**YOS9 – Protein OS-9 homolog in Saccharomyces cerevisiae [Q99220]**

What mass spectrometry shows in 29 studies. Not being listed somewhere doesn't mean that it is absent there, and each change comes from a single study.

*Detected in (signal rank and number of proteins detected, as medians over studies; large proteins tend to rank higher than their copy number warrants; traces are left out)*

cultured cells; #2200 of 3800 (23 studies, middle half 2000 to 2500)

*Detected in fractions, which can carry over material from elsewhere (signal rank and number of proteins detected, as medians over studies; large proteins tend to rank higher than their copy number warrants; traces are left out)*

cultured cells, ER membranes, Rtn1 immunoisolation; #220 of 1600 (1 study)
cultured cells, ER membranes, Elo3 immunoisolation; #540 of 2100 (1 study)

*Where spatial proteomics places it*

endoplasmic reticulum; yeast cells

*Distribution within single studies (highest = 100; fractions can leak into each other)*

fractions of cultured cells: ER membranes, Rtn1 immunoisolation 100, crude membranes 7, carbonate-washed membranes 5, whole 4

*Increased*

Saccharomyces cerevisiae P1 strain colonies grown 4 days on GMA medium | whi2 deletion vs wild type | 1.6x (n=3)
Saccharomyces cerevisiae P1 strain colonies grown 4 days on GMA medium | psr1 psr2 double deletion vs wild type | 1.7x (n=3)
wild-type Saccharomyces cerevisiae cells grown in SCD medium | tunicamycin (4 h) vs untreated | 1.7x (n=4)
Saccharomyces cerevisiae chemostat cultures at dilution rate 0.2 per hour | nitrogen limitation (C/N 30) vs carbon limitation | 1.5x (n=2)
Saccharomyces cerevisiae chemostat cultures at dilution rate 0.2 per hour | nitrogen limitation (C/N 50) vs carbon limitation | 2x (n=2)
whole-cell homogenate of Saccharomyces cerevisiae (strain SSY122) cells grown in SCD medium | 8 mM DTT (2 h) vs untreated | 3.2x (n=3)
whole-cell homogenate of Saccharomyces cerevisiae (strain SSY122) cells grown in SCD medium | 2 ug/ml tunicamycin (3 h) vs untreated | 3.6x (n=3)

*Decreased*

clarified lysate of Saccharomyces cerevisiae BY4742 cells from log-phase culture | desiccated and rehydrated soluble fraction vs total lysate | 2.5x (n=3)

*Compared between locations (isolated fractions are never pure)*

Saccharomyces cerevisiae cells expressing Elo3 bait grown in SCD complete medium | Elo3-isolated ER membranes vs whole cell lysate | 8.2x higher (n=3)
Saccharomyces cerevisiae cells expressing Rtn1 bait grown in SCD complete medium | Rtn1-isolated ER membranes vs whole cell lysate | 7.5x higher (n=3)